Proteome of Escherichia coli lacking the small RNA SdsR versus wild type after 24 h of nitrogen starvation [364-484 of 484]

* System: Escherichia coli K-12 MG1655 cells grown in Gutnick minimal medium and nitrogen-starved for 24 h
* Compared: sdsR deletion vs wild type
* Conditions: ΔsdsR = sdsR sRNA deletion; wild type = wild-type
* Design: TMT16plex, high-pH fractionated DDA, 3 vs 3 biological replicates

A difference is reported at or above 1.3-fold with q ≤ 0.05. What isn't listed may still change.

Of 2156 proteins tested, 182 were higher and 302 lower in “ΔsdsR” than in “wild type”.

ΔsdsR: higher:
clsA (Cardiolipin synthase A): 1.3×, 3/3 agree.

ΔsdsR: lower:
ahpC (Alkyl hydroperoxide reductase C): 1.5×, 3/3 agree; gpmB (Probable phosphoglycerate mutase GpmB): 1.5×, 3/3 agree; alaA (Glutamate-pyruvate aminotransferase AlaA): 1.5×, 3/3 agree; metK (S-adenosylmethionine synthase): 1.5×, 3/3 agree; ilvB (Acetolactate synthase isozyme 1 large subunit): 1.5×, 3/3 agree; hslR (Heat shock protein 15): 1.5×, 3/3 agree; folC (Dihydrofolate synthase/folylpolyglutamate synthase): 1.5×, 3/3 agree; hisA (1-(5-phosphoribosyl)-5-[(5-phosphoribosylamino)methylideneamino] imidazole-4-carboxamide isomerase): 1.5×, 3/3 agree; dusB (tRNA-dihydrouridine synthase B): 1.5×, 3/3 agree; nfsA (Oxygen-insensitive NADPH nitroreductase): 1.4×, 3/3 agree; ybeL (Uncharacterized protein YbeL): 1.4×, 3/3 agree; gatY (D-tagatose-1,6-bisphosphate aldolase subunit GatY): 1.4×, 3/3 agree; hslO (33 kDa chaperonin): 1.4×, 3/3 agree; hypE (Carbamoyl dehydratase HypE): 1.4×, 3/3 agree; folE (GTP cyclohydrolase 1): 1.4×, 3/3 agree; fbp (Fructose-1,6-bisphosphatase class 1): 1.4×, 3/3 agree; srkA (Stress response kinase A): 1.4×, 3/3 agree; gldA (Glycerol dehydrogenase): 1.4×, 3/3 agree; astC (Succinylornithine transaminase): 1.4×, 3/3 agree; ybiT (Probable ATP-binding protein YbiT): 1.4×, 3/3 agree; pyrF (Orotidine 5'-phosphate decarboxylase): 1.4×, 3/3 agree; tpiA (Triosephosphate isomerase): 1.4×, 3/3 agree; trpS (Tryptophan--tRNA ligase): 1.4×, 3/3 agree; uup (ATP-binding protein Uup): 1.4×, 3/3 agree; speD (S-adenosylmethionine decarboxylase proenzyme): 1.4×, 3/3 agree; glpX (Fructose-1,6-bisphosphatase 1 class 2): 1.4×, 3/3 agree; guaB (Inosine-5'-monophosphate dehydrogenase): 1.4×, 3/3 agree; rpe (Ribulose-phosphate 3-epimerase): 1.4×, 3/3 agree.
pyrG (CTP synthase): 1.4×, 3/3 agree; yihX (Alpha-D-glucose 1-phosphate phosphatase YihX): 1.4×, 3/3 agree; cysJ (Sulfite reductase [NADPH] flavoprotein alpha-component): 1.4×, 3/3 agree; metH (Methionine synthase): 1.4×, 3/3 agree; glnE (Bifunctional glutamine synthetase adenylyltransferase/adenylyl-removing enzyme): 1.4×, 3/3 agree; yibF (Uncharacterized GST-like protein YibF): 1.4×, 3/3 agree; phoE (Outer membrane porin PhoE): 1.4×, 3/3 agree; uspD (Universal stress protein D): 1.4×, 3/3 agree; curA (NADPH-dependent curcumin reductase): 1.4×, 3/3 agree; glcF (Glycolate oxidase iron-sulfur subunit): 1.4×, 3/3 agree; proB (Glutamate 5-kinase): 1.4×, 3/3 agree; ahpF (Alkyl hydroperoxide reductase subunit F): 1.4×, 3/3 agree; roxA (Ribosomal protein uL16 3-hydroxylase): 1.4×, 3/3 agree; mrp (Iron-sulfur cluster carrier protein): 1.4×, 3/3 agree; folX (Dihydroneopterin triphosphate 2'-epimerase): 1.4×, 3/3 agree; rpoZ (DNA-directed RNA polymerase subunit omega): 1.4×, 3/3 agree; sad (Succinate semialdehyde dehydrogenase [NAD(P)+] Sad): 1.4×, 3/3 agree; wecC (UDP-N-acetyl-D-mannosamine dehydrogenase): 1.4×, 3/3 agree; pyrH (Uridylate kinase): 1.4×, 3/3 agree; galT (Galactose-1-phosphate uridylyltransferase): 1.4×, 3/3 agree; dxr (1-deoxy-D-xylulose 5-phosphate reductoisomerase): 1.4×, 3/3 agree; pykA (Pyruvate kinase II): 1.4×, 3/3 agree; ilvA (L-threonine dehydratase biosynthetic IlvA): 1.4×, 3/3 agree; ybhK (Putative gluconeogenesis factor): 1.4×, 3/3 agree; purD (Phosphoribosylamine--glycine ligase): 1.4×, 3/3 agree; folK (2-amino-4-hydroxy-6-hydroxymethyldihydropteridine pyrophosphokinase): 1.4×, 3/3 agree; serB (Phosphoserine phosphatase): 1.4×, 3/3 agree; yegS (Lipid kinase YegS): 1.4×, 3/3 agree.
uxuB (D-mannonate oxidoreductase): 1.4×, 3/3 agree; nudJ (Phosphatase NudJ): 1.4×, 3/3 agree; rfbA (Glucose-1-phosphate thymidylyltransferase 1): 1.4×, 3/3 agree; hisF (Imidazole glycerol phosphate synthase subunit HisF): 1.4×, 3/3 agree; napA (Periplasmic nitrate reductase): 1.4×, 3/3 agree; fic (Probable protein adenylyltransferase Fic): 1.4×, 3/3 agree; pncB (Nicotinate phosphoribosyltransferase): 1.4×, 3/3 agree; pabB (Aminodeoxychorismate synthase component 1): 1.4×, 3/3 agree; yfcG (Disulfide-bond oxidoreductase YfcG): 1.4×, 3/3 agree; gatD (Galactitol 1-phosphate 5-dehydrogenase): 1.4×, 3/3 agree; rbsD (D-ribose pyranase): 1.4×, 3/3 agree; leuS (Leucine--tRNA ligase): 1.4×, 3/3 agree; dcd (dCTP deaminase): 1.4×, 3/3 agree; hdhA (7alpha-hydroxysteroid dehydrogenase): 1.4×, 3/3 agree; dnaC (Replicative helicase loader DnaC): 1.4×, 3/3 agree; tsf (Elongation factor Ts): 1.4×, 3/3 agree; ybiB (Uncharacterized protein YbiB): 1.3×, 3/3 agree; eutM (Bacterial microcompartment shell protein EutM): 1.3×, 3/3 agree; yeaD (Putative glucose-6-phosphate 1-epimerase): 1.3×, 3/3 agree; pepT (Peptidase T): 1.3×, 3/3 agree; yigB (5-amino-6-(5-phospho-D-ribitylamino)uracil phosphatase YigB): 1.3×, 3/3 agree; dapD (2,3,4,5-tetrahydropyridine-2,6-dicarboxylate N-succinyltransferase): 1.3×, 3/3 agree; edd (Phosphogluconate dehydratase): 1.3×, 3/3 agree; pepN (Aminopeptidase N): 1.3×, 3/3 agree; htpG (Chaperone protein HtpG): 1.3×, 3/3 agree; yahO (Uncharacterized protein YahO): 1.3×, 3/3 agree; glcD (Glycolate oxidase subunit GlcD): 1.3×, 3/3 agree; yagH (Putative beta-xylosidase): 1.3×, 3/3 agree.
argS (Arginine--tRNA ligase): 1.3×, 3/3 agree; fusA (Elongation factor G): 1.3×, 3/3 agree; yciH (Uncharacterized protein YciH): 1.3×, 3/3 agree; gppA (Guanosine-5'-triphosphate,3'-diphosphate pyrophosphatase): 1.3×, 3/3 agree; yhhW (Quercetin 2,3-dioxygenase): 1.3×, 3/3 agree; speE (Polyamine aminopropyltransferase): 1.3×, 3/3 agree; galF (UTP--glucose-1-phosphate uridylyltransferase): 1.3×, 3/3 agree; ispE (4-diphosphocytidyl-2-C-methyl-D-erythritol kinase): 1.3×, 3/3 agree; uvrB (UvrABC system protein B): 1.3×, 3/3 agree; ydbK (Probable pyruvate-flavodoxin oxidoreductase): 1.3×, 3/3 agree; gltA (Citrate synthase): 1.3×, 3/3 agree; recB (RecBCD enzyme subunit RecB): 1.3×, 3/3 agree; hemE (Uroporphyrinogen decarboxylase): 1.3×, 3/3 agree; yebV (Uncharacterized protein YebV): 1.3×, 3/3 agree; moaE (Molybdopterin synthase catalytic subunit): 1.3×, 3/3 agree; smrB (Ribosome rescue factor SmrB): 1.3×, 3/3 agree; rpiA (Ribose-5-phosphate isomerase A): 1.3×, 3/3 agree; ugd (UDP-glucose 6-dehydrogenase): 1.3×, 3/3 agree; yihM (Uncharacterized protein YihM): 1.3×, 3/3 agree; yjhG (D-xylonate dehydratase YjhG): 1.3×, 3/3 agree; mnmA (tRNA-specific 2-thiouridylase MnmA): 1.3×, 3/3 agree; fliA (RNA polymerase sigma factor FliA): 1.3×, 3/3 agree; sthA (Soluble pyridine nucleotide transhydrogenase): 1.3×, 3/3 agree; yfcZ (UPF0381 protein YfcZ): 1.3×, 3/3 agree; tmk (Thymidylate kinase): 1.3×, 3/3 agree; hisH (Imidazole glycerol phosphate synthase subunit HisH): 1.3×, 3/3 agree; cmk (Cytidylate kinase): 1.3×, 3/3 agree; ydhR (Putative monooxygenase YdhR): 1.3×, 3/3 agree.
hmp (Flavohemoprotein): 1.3×, 3/3 agree; rsmF (Ribosomal RNA small subunit methyltransferase F): 1.3×, 3/3 agree; yafV (Omega-amidase YafV): 1.3×, 3/3 agree; chbG (Chitooligosaccharide deacetylase ChbG): 1.3×, 3/3 agree; ackA (Acetate kinase): 1.3×, 3/3 agree; miaB (tRNA-2-methylthio-N(6)-dimethylallyladenosine synthase): 1.3×, 3/3 agree; purU (Formyltetrahydrofolate deformylase): 1.3×, 3/3 agree; yghJ (Putative lipoprotein AcfD homolog): 1.3×, 3/3 agree.